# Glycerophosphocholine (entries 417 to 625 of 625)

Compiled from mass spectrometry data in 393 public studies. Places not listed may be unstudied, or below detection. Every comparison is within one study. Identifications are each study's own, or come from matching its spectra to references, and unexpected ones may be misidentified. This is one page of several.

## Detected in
* tail (Xenopus tropicalis)  1 study
* whole tadpole (Xenopus tropicalis)  1 study
* grain (Zea mays)  1 study
* several tissues (Zea mays)  1 study
* edible part (Zea mays)  1 study
* algae (algae (species not stated))  1 study
* gut (microbial community with Mus musculus)  1 study
* small intestine contents (microbial community with Mus musculus)  1 study
* cecal contents (microbial community with Mus musculus)  1 study
* environmental samples (microbial community)  1 study
* feces (microbial community with Mus musculus)  1 study
* vinegar (microbial community)  1 study
* open ocean seawater (microbial community)  1 study
* feces (microbial community with Varecia variegata)  1 study
* eutrophic fishpond (microbial community)  1 study
* cereal vinegar sediment (microbial community)  1 study
* seawater dissolved organic matter (microbial community)  1 study
* dental plaque (microbial community with Homo sapiens)  1 study
* small intestine lumen (microbial community with Homo sapiens)  1 study
* stool (microbial community with Homo sapiens)  1 study
* coastal seawater (microbial community)  1 study
* sea ice (microbial community)  1 study
* surface seawater (microbial community)  1 study
* deep chlorophyll maximum (microbial community)  1 study
* tempeh (food fermentation metagenome)  1 study
* yogurt (food fermentation metagenome)  1 study
* infant formula (food metagenome)  1 study
* candy bar (food metagenome)  1 study
* prepared food (food metagenome)  1 study
* cooked cucumber (food metagenome)  1 study
* cultured cells (fungal symbiont)  1 study
* algae extract (unidentified marine algae)  1 study
* beverage (various beverage source organisms)  1 study
* food (various food source organisms)  1 study

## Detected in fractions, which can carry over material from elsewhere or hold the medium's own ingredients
* culture medium (Mus musculus)  2 studies
* egg, polar extract (Apis mellifera)  1 study
* cultured cells, culture medium (Eggerthella lenta)  1 study
* breast milk, fat fraction (Homo sapiens)  1 study
* breast milk, skim fraction (Homo sapiens)  1 study
* HT-29 cells, culture medium (Homo sapiens)  1 study
* Caco-2 cells, culture medium (Homo sapiens)  1 study
* cardiac fibroblasts, culture medium (Homo sapiens)  1 study
* culture medium (Homo sapiens)  1 study
* CAR-T cells, culture medium (Homo sapiens)  1 study
* erythrocyte culture medium, culture medium (Homo sapiens)  1 study
* erythrocyte culture medium, culture medium (Homo sapiens with Babesia divergens)  1 study
* kidney interstitial fluid, interstitial fluid (Mus musculus)  1 study
* liver interstitial fluid, interstitial fluid (Mus musculus)  1 study
* lung interstitial fluid, interstitial fluid (Mus musculus)  1 study
* mesenchymal stem cells, cytosol (Mus musculus)  1 study
* mesenchymal stem cells, mitochondria (Mus musculus)  1 study
* cultured cells, culture medium (Veillonella parvula)  1 study
* fjord seawater, dissolved organic matter (microbial community)  1 study
* surface seawater, particulate matter (microbial community)  1 study

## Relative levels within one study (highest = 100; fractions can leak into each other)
* Mus musculus: hypothalamus 100, basal ganglia 83, midbrain 71, cerebellum 63, down to olfactory bulb 28
* Mus musculus: kidney 100, lung 61, liver 23, heart 3
* Mus musculus: kidney interstitial fluid interstitial fluid 100, lung interstitial fluid interstitial fluid 20, liver interstitial fluid interstitial fluid 10, heart interstitial fluid interstitial fluid 1
* Homo sapiens: 786-M2A cells 100, HK-2 cells 59, 786-M1A cells 50, 786-O cells 27

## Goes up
* mouse 3T3-L1 cells; day 7 of differentiation vs day 0, control siRNA: 2.3x (n=3)
* human 786-M2A clear cell renal carcinoma metastatic cells cultured in Plasmax with 2.5% FBS vs human HK2 renal proximal tubule epithelial cells cultured in Plasmax with 2.5% FBS; 786-M2A ccRCC cells vs HK2 renal epithelial cells: 2.3x (n=12)
* human A549 lung cancer cells with doxycycline-inducible NRF2 shRNA and shRNA-resistant full-length NRF2; doxycycline (endogenous NRF2 knockdown, full-length NRF2 rescue) vs no doxycycline: 2.3x (n=4)
* human A549 lung cancer cells with doxycycline-inducible NRF2 shRNA and luciferase control; A-485 vs DMSO, both with doxycycline: 1.7x (n=4)
* EDTA blood samples from adolescents; 270 min into clamp vs baseline, in PCOS: 1.6x (n=18)
* blood plasma of male C57BL/6 mice; high-fat diet for 10 weeks vs chow diet, both in adult mice: 2.1x (n=10)
* blood plasma of untrained adult men in the sprint-interval exercise arm; immediately after sprint-interval exercise vs before exercise: 1.7x (n=10)
* serum of adult male Swiss Webster mice; six-member bacterial community vs germ-free: 1.6x (n=5)
* serum of pet dogs; diabetic vs healthy, both fasted: 2.2x (n=9)
* CD4+ T cells isolated from spleens of Fbxo7 LacZ mice and activated in culture with anti-CD3 and anti-CD28; Fbxo7 LacZ/LacZ mutant vs wild type, both activated for 48 h: 1.7x (n=6)
* cecal contents of 129S1/SvImJ mice; vancomycin vs placebo, both on high-fat diet: 23x (n=4)
* cecal contents of C57BL/6J mice; metronidazole vs placebo, both on high-fat diet: 4x (n=4)
* cecal contents of C57BL/6J mice; vancomycin vs placebo, both on high-fat diet: 15x (n=4)
* cecal content of cefoperazone-treated adult C57BL/6 mice; 24 h after C. difficile challenge vs before challenge: 2.3x (n=7)
* cecal content of cefoperazone-treated adult C57BL/6 mice; 30 h after C. difficile challenge vs before challenge: 3.3x (n=7)
* cecal contents of C57BL/6 mice; DSS colitis (1.5% DSS for 5 days) vs control: 2.4x (n=5)
* cecal contents of adult male Swiss Webster mice; six-member bacterial community vs germ-free: 1.6x (n=9)
* cecal contents of BALB/c mice colonized with a 14-member synthetic human gut microbiota; fiber-rich vs fiber-free diet, both colonized with 14SM: 3.6x (n=4)
* Saccharomyces cerevisiae cells grown in synthetic complete medium; histone H3 H113N mutant vs wild type: 2.2x (n=5)
* Saccharomyces cerevisiae cells grown in synthetic complete medium; GSH1 deletion vs wild type: 4.3x (n=5)
* culture supernatant of Pseudomonas aeruginosa CW41 in a hollow-fiber infection model; ceftolozane/tazobactam 9 g/day vs untreated, at 47 h: 3.4x (n=3)
* culture medium conditioned by activated mouse OT-I CD8+ T cells vs cell culture medium without cells, incubated for 48 h; medium after 48 h of activated T cell culture vs blank medium at 48 h: 1.6x (n=3)
* culture supernatant of human A+ erythrocyte cultures; Babesia divergens infection vs uninfected: 3x (n=5)
* lineage-depleted erythroid progenitor cells from E14.5 mouse fetal liver, expanded in culture; SHIN1 plus inosine vs SHIN1 alone (48 h): 11x (n=3)
* esophageal mucosa tissue from people with or without esophageal squamous cell carcinoma; early stage ESCC tumour vs normal tissue: 1.6x (n=16)
* feces of adult male Swiss Webster mice; Bacteroides thetaiotaomicron mono-colonization vs germ-free: 2.4x (n=4)
* feces of female C57BL/6J mice bearing subcutaneous tumors; high-cellulose purified diet with 1.9% inulin vs low-fiber purified diet, both with anti-PD-1: 2.2x (n=6)
* feces of female C57BL/6J mice bearing subcutaneous tumors; high-cellulose purified diet with 8% inulin vs low-fiber purified diet, both with anti-PD-1: 8x (n=6)
* feces of adult male C57BL/6 mice; Altered Schaedler flora colonization vs germ-free: 4x (n=6)
* cultured human fibroblasts from patients; 5 days low serum vs standard culture, patient fibroblasts: 2.4x (n=7)
* cultured human fibroblasts from patients; 5 days low serum vs standard culture, control fibroblasts: 3.2x (n=7)
* gastrocnemius muscle of adult male F344 rats; 8 weeks of endurance training vs sedentary control: 1.9x (n=5)
* gastrocnemius muscle of 11-week-old male C57BL/6J mice; FoxO1 transgenic vs wild type: 1.6x (n=4)
* gastrocnemius muscle of 4-month-old male C57BL/6J mice; 48 h fasting vs control: 1.6x (n=4)
* gastrocnemius muscle of 4-month-old male C57BL/6J mice; Lewis lung carcinoma tumor-bearing vs control: 1.5x (n=4)
* gastrocnemius muscle of 4-month-old male FoxO1,3,4flox/flox mice; 11-day hindlimb immobilization vs control: 2x (n=4)
* gastrocnemius muscle of 4-month-old male muscle-specific FoxO1,3,4 triple-knockout mice; 11-day hindlimb immobilization vs control, in FoxO1,3,4 triple-knockout mice: 1.7x (n=4)
* human HCT-116 colorectal cancer cells, aqueous-phase metabolite extract; hypoxia (2% O2) vs normoxia (21% O2): 3.7x (n=10)
* human HCT-116 colorectal cancer cells, aqueous-phase metabolite extract; anoxia (0.1% O2) vs normoxia (21% O2): 9x (n=10)
* human HCT-116 colorectal cancer cells, aqueous-phase metabolite extract; anoxia (0.1% O2) vs hypoxia (2% O2): 2.4x (n=10)
* human HCT-116 colorectal cancer cells; paclitaxel (24 h) vs untreated: 9.9x (n=4)
* heart tissue of mice; CHCHD10 S55L mutant vs wild type at 125 days: 1.9x (n=6)
* heart tissue of mice; CHCHD10 S55L mutant vs wild type at 225 days: 2.6x (n=5)
* hearts of young adult (10-week-old) male C57BL/6J mice; TB-peptide after LPS vs LPS alone (3 mg/kg LPS, 18 h): 3.3x (n=6)
* human HEK293 cells grown in DMEM with 10% dialyzed FBS; 10 mM N-methyl-arginine vs PBS vehicle, in sgTomato control cells: 2.2x (n=3)
* human HEK293 cells grown in DMEM with 10% dialyzed FBS; 20 mM N-methyl-arginine vs PBS vehicle, in sgTomato control cells: 5.7x (n=3)
* human HEK293 cells grown in DMEM with 10% dialyzed FBS; 20 mM N-methyl-arginine vs PBS vehicle, in ALDH7A1 knockout cells: 5.4x (n=3)
* human HEK293 cells; TRAP1 knockout vs wild type, both DMSO-treated: 1.7x (n=3)
* human HT1080 fibrosarcoma cells; methionine removal vs methionine present, both cystine-deprived: 1.5x (n=3)
* mouse HY15549 iSNAT2 KPC pancreatic cancer cells (endogenous Slc38a2 deleted, dox-inducible human SLC38A2); SNAT2 knockout (no doxycycline) vs SNAT2 re-expressed (doxycycline): 3.7x (n=5)
* human K562 cells; inosine vs vehicle, in 100 nM folic acid: 2.8x (n=3)
* human K562 cells; GF109203X (5 µM, 6 days) vs vehicle, both in 2000 nM folic acid: 1.8x (n=4)
* human K562 cells; GF109203X (5 µM, 6 days) vs vehicle, both in 100 nM folic acid: 5.3x (n=4)
* kidneys of newborn (P0) mice; nephron progenitor Tsc1 knockout vs wild type, both vehicle: 1.6x (n=7)
* liver of adult male C57BL/6 mice; daytime feeding vs night feeding, collected at ZT23: 6.6x (n=3)
* liver of adult male and female C57BL/6J mice; high-fat diet vs normal chow diet: 1.6x (n=39)
* human MDA-MB-231 breast cancer cells; p38 gamma knockdown vs scrambled control: 1.6x (n=10)
* mouse erythroleukemia (MEL) cells; inosine vs vehicle, both in 100 nM folic acid: 1.5x (n=3)
* mouse erythroleukemia (MEL) cells; GF109203X vs vehicle, both at 2000 nM folic acid: 3.1x (n=4)
* mouse erythroleukemia (MEL) cells; GF109203X vs vehicle, both at 100 nM folic acid: 4.5x (n=4)
* mitochondrial fraction of mouse bone marrow mesenchymal stem cells, cultured; hypoxia vs normoxia: 2.4x (n=4)
* 16D human prostate cancer xenograft tumors in NSG mice; enzalutamide vs vehicle: 3x (n=3)
* human SEM leukemia cells; 100 µM TTM (6 h) vs DMSO (2 h): 2.3x (n=3)
* vastus lateralis muscle of adult male F344 rats; 8 weeks of endurance training vs sedentary control: 2.1x (n=5)
* tail tissue of Xenopus tropicalis tadpoles (stage 41-43); 24 h after tail amputation vs 0 h after amputation: 2.1x (n=8)

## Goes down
* mouse 3T3-L1 cells; MDI differentiation day 2 vs undifferentiated: 2x (n=3)
* mouse 3T3-L1 cells; MDI differentiation day 4 vs undifferentiated: 1.9x (n=3)
* mouse 3T3-L1 cells; MDI differentiation day 8 vs undifferentiated: 2.4x (n=3)
* human 786-O clear cell renal carcinoma cells cultured in Plasmax with 2.5% FBS vs human HK2 renal proximal tubule epithelial cells cultured in Plasmax with 2.5% FBS; 786-O ccRCC cells vs HK2 renal epithelial cells: 1.5x (n=12)
* blood plasma of women with breast cancer vs blood plasma of women; stage 1 breast cancer vs healthy controls: 2.9x (n=19)
* blood plasma of women with breast cancer vs blood plasma of women; stage 2 breast cancer vs healthy controls: 3x (n=49)
* blood plasma of women with breast cancer vs blood plasma of women; stage 3 breast cancer vs healthy controls: 3.2x (n=47)
* blood plasma of women with breast cancer vs blood plasma of women; stage 4 breast cancer vs healthy controls: 3.3x (n=23)
* blood plasma of obese adults vs blood plasma of lean adults without neuropathy; obesity without neuropathy vs lean controls: 1.6x (n=43)
* blood plasma of obese adults vs blood plasma of lean adults without neuropathy; obese with neuropathy vs lean controls: 1.7x (n=43)
* blood plasma of adult intensive care unit patients; septic shock with gram-negative bloodstream infection vs ICU controls: 2.1x (n=21)
* serum of mice; 8% hypoxia for 2 days vs normoxia: 4.2x (n=8)
* serum of male student race walkers; immediately after race walking vs before exercise: 1.9x (n=19)
* bone marrow-derived macrophages from mice, cultured with L929-conditioned medium; LPS priming and ATP stimulation vs untreated: 3.1x (n=4)
* bronchoalveolar lavage fluid of adult male C57BL/6 mice; bleomycin (1 week) vs saline: 3.3x (n=6)
* bronchoalveolar lavage fluid of adult male C57BL/6 mice; bleomycin (4 weeks) vs saline: 2.2x (n=6)
* activated CD8+ T cells from mouse spleen and lymph nodes, cultured in vitro; serine-free vs serine-replete medium, in GOT1 knockout cells: 1.8x (n=3)
* activated CD8+ T cells from mouse spleen and lymph nodes, cultured in vitro; GOT1 knockout vs wild type, in serine-free medium: 2.5x (n=3)
* activated splenic naive CD8+ T cells from male C57BL/6J mice, cultured with anti-CD3, anti-CD28 and IL-2 for 24 h; G6pd knockout vs G6pd control: 7.4x (n=3)
* cecal contents of adult C57BL/6 mice; streptomycin treatment vs untreated: 14x (n=4)
* cecal contents of 129S1/SvImJ mice; high-fat diet (placebo water) vs chow diet: 12x (n=4)
* cecal contents of 129S6/SvEvTac mice; high-fat diet (placebo water) vs chow diet: 5.7x (n=4)
* cecal contents of C57BL/6J mice; high-fat diet (placebo water) vs chow diet: 3.7x (n=3)
* cecal contents of adult male Swiss Webster mice; conventional microbiota vs germ-free: 3.5x (n=3)
* cecal contents of male 129S6 mice fed a high-fat diet vs cecal contents of male C57BL/6J mice fed a high-fat diet; 129S6 vs C57BL/6J: 69x (n=6)
* cerebrospinal fluid of pediatric acute lymphoblastic leukemia patients; day 18 of induction therapy (including pegylated asparaginase) vs diagnosis before treatment: 1.5x (n=57)
* human colorectal cancer cell lines Colo205 and LIM1215 (pooled); IACS-010759 (100 nM, 24 h) vs DMSO control: 3.1x (n=6)
* met6 knockout Saccharomyces cerevisiae CEN.PK cells; 2 h methionine removal vs 0 h (methionine-supplemented): 2.7x (n=3)
* met6 knockout Saccharomyces cerevisiae CEN.PK cells; 15 h methionine removal vs 0 h (methionine-supplemented): 3.8x (n=3)
* SAM1 SAM2 double-knockout Saccharomyces cerevisiae cells (CEN.PK); 4 h after SAM withdrawal vs 0 h: 3.8x (n=3)
* SAM1 SAM2 double-knockout Saccharomyces cerevisiae cells (CEN.PK); 6 h after SAM withdrawal vs 0 h: 5.5x (n=3)
* SAM1 SAM2 double-knockout Saccharomyces cerevisiae cells (CEN.PK); 15 h after SAM withdrawal vs 0 h: 7.6x (n=3)
* anaerobic liquid cultures of Fusobacterium nucleatum (cells and medium); 48 h vs 6 h of growth in CHG medium: 180x (n=3)
* anaerobic liquid cultures of Fusobacterium nucleatum (cells and medium); 48 h vs 6 h of growth in Gifu medium: 250x (n=3)
* anaerobic liquid cultures of Fusobacterium nucleatum (cells and medium); 48 h vs 6 h of growth in Mega medium: 350x (n=3)
* luminal contents of the distal small intestine of C57BL/6 mice; amoxicillin vs vehicle: 2.8x (n=6)
* lineage-depleted erythroid progenitor cells from E14.5 mouse fetal liver, expanded in culture; SHIN1 (48 h) vs vehicle: 10x (n=3)
* feces of gnotobiotic C57BL/6 mice colonized with ulcerative colitis patient gut microbiota; healthy human fecal microbiota transplantation vs untreated: quantified only in no FMT (n=9)
* feces of adult male Swiss Webster mice; conventional microbiota vs germ-free: 3.2x (n=3)
* feces of infants and young children; age 24 months vs birth: 11x (n=40)
* neurosphere cultures of primary glioblastoma cells from mice; mutant IDH1 (NPAI) vs NPA: 2.6x (n=4)
* hearts of young adult (10-week-old) male C57BL/6J mice; LPS (3 mg/kg, 18 h) vs sham control: 3.7x (n=6)
* heart tissue of mice; SLU-PP-915 vs vehicle, both after transverse aortic constriction: 2.2x (n=5)
* intestinal epithelial cells from the proximal small intestine of adult Dars2 fl/fl mice; Dars2 knockout vs control, both Dars2 fl/fl mice given tamoxifen: 1.6x (n=8)
* human JHOC5 ovarian cancer cells with doxycycline-inducible FDX2 knockout; FDX2 loss (doxycycline withdrawal for 5 days) vs FDX2 expressed (with doxycycline): 2.1x (n=4)
* human K562 cells cultured in RPMI; 100 nM folic acid vs 2,000 nM folic acid (6 days): 2.4x (n=4)
* human K562 cells; 100 nM vs 2,000 nM folic acid, vehicle: 1.8x (n=3)
* human K562 cells; 100 nM folic acid vs 2000 nM folic acid: 2.1x (n=3)
* human K562 cells; SHIN1 (1.25 uM, 48 h) vs vehicle, both in 2000 nM folic acid: 7.8x (n=3)
* human K562 cells; 100 nM vs 2000 nM folic acid for 48 h: 1.6x (n=3)
* human K562 cells; 50 nM vs 2000 nM folic acid for 48 h: 1.9x (n=3)
* human K562 cells; 20 nM vs 2000 nM folic acid for 48 h: 1.8x (n=3)
* human K562 cells; 0 nM vs 2000 nM folic acid for 48 h: 2.2x (n=3)
* human K562 cells; 100 nM folic acid for 4 days vs 2,000 nM folic acid: 2.8x (n=4)
* human K562 cells; 100 nM folic acid for 8 days vs 2,000 nM folic acid: 1.8x (n=3)
* human K562 cells; 100 nM vs 2000 nM folic acid for 6 days, both with vehicle: 6.1x (n=4)
* whole 7-day-old zebrafish larvae; ndufs2-/- vs wild type: 2x (n=3)
* liver of 6-week-old C57BL/6N mice; Pnpla7 knockout vs wild type: 11x (n=5)
* liver of adult male and female C57BL/6J mice; high-fat diet with 1.5% BHA vs high-fat diet alone: 1.5x (n=14)
* lungs of adult female C57BL/6 mice; hyperoxia (>95% O2) vs room air, saline-treated: 4.1x (n=3)
* mouse erythroleukemia (MEL) cells; SHIN1 (1.25 uM) vs vehicle, both in 2000 nM folic acid: 1.9x (n=3)
* human MiaPaCa-2 pancreatic cancer cells; adaptation to 25 uM cystine for 4 weeks vs control: 1.6x (n=3)
* human A+ erythrocyte cultures (pellets); Babesia divergens infection vs uninfected: 2.1x (n=5)
* suspended particulate matter from the North Pacific Subtropical Gyre collected on 0.2 um filters; anticyclonic vs cyclonic eddy center, 20 m above deep chlorophyll maximum: 1.9x (n=3)
* suspended particulate matter from the North Pacific Subtropical Gyre collected on 0.2 um filters; anticyclonic vs cyclonic eddy center, 10 m below deep chlorophyll maximum: 2.6x (n=3)
* suspended particulate matter from the North Pacific Subtropical Gyre collected on 0.2 um filters; anticyclonic vs cyclonic eddy center, 20 m below deep chlorophyll maximum: 1.9x (n=3)
* 12-day-old Arabidopsis thaliana Col-0 seedlings; acc1-5 mutant vs wild type: 2.7x (n=7)
* human SEM leukemia cells expressing RFP; SLC31A1 knockout vs control intergenic sgRNA, both expressing RFP: 1.6x (n=3)
* human SEM leukemia cells expressing Cas9 and an SLC31A1-targeting sgRNA vs human SEM leukemia cells expressing Cas9 and a control intergenic sgRNA; SLC31A1 knockout vs control sgRNA, both vehicle: 1.9x (n=3)
* lower small intestine contents of adult C57BL/6 mice; streptomycin treatment vs untreated: 19x (n=4)
* son bulbs of field-grown Corydalis yanhusuo; maturity period vs expansion period: 2.6x (n=3)
* human UMRC-2 clear cell renal carcinoma cells stably expressing a cDNA; SLC1A1-WT overexpression vs BFP control: 1.6x (n=3)
* urine of adult male Swiss Webster mice; conventional microbiota vs germ-free: 2.1x (n=3)

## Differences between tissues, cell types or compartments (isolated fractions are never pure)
* Mus musculus blood plasma; portal vein plasma vs cardiac plasma, both on chow diet: 2.1x higher (n=8)
* Mus musculus; kidney vs liver: 6.1x higher (n=3)
* Mus musculus; kidney vs heart: 21x higher (n=8)
* Mus musculus interstitial fluid; kidney vs heart interstitial fluid: 55x higher (n=8)
* Mus musculus; liver vs kidney: 14x lower (n=3)
* Mus musculus; liver vs heart: 5.7x higher (n=8)
* Mus musculus interstitial fluid; liver vs heart interstitial fluid: 5.7x higher (n=8)
* Mus musculus; lung vs heart: 17x higher (n=7)
* Mus musculus interstitial fluid; lung vs heart interstitial fluid: 21x higher (n=8)
* particulate matter from sea-ice meltwater near Palmer Station, western Antarctic Peninsula vs particulate matter from surface seawater near Palmer Station, western Antarctic Peninsula; sea-ice meltwater vs seawater: 31x lower (n=3)
* suspended particulate matter from the North Pacific Subtropical Gyre collected on 0.2 um filters; 175 m vs deep chlorophyll maximum: 9.8x lower (n=33)
* Corydalis yanhusuo; son bulb vs mother bulb, expansion period: 2.4x higher (n=3)
* Mus musculus; tumor interstitial fluid vs plasma: 12x higher (n=14)